**Plasmodium falciparum PF3D7_1119500 – AP-4 complex subunit mu, putative**

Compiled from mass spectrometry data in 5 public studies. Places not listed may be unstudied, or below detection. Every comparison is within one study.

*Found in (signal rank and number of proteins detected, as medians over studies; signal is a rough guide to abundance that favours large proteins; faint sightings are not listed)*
  cultured cells; rank 1700 of 3800 (2 studies, 1500 to 1900)
  cultured cells (Plasmodium falciparum with Homo sapiens); rank 1500 of 2500 (1 study)
  asexual blood stage (Plasmodium falciparum with Homo sapiens); rank 2300 of 5900 (1 study)
  gametocytes; rank 2300 of 4300 (1 study)

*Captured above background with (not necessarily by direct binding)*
  rapalog vs no rapalog (N-terminal miniTurbo) — streptavidin pull-downs from asynchronous blood-stage Plasmodium falciparum parasites with endogenously tagged AP4 mu subunit and N-terminally fused miniTurbo — 15× (n=2)